Title: Macaca fascicularis FARSB – Phenylalanine--tRNA ligase beta subunit [A0A2K5WM06]

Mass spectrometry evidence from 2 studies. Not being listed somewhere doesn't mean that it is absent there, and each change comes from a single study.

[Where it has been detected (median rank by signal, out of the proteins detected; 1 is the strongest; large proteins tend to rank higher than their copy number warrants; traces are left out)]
spinal cord; rank 1100 of 5200 (1 study)
cerebral cortex; rank 1400 of 5300 (1 study)

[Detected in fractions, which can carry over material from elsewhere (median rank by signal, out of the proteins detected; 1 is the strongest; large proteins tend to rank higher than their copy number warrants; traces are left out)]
cerebral cortex, synaptosomes; rank 1300 of 7900 (1 study)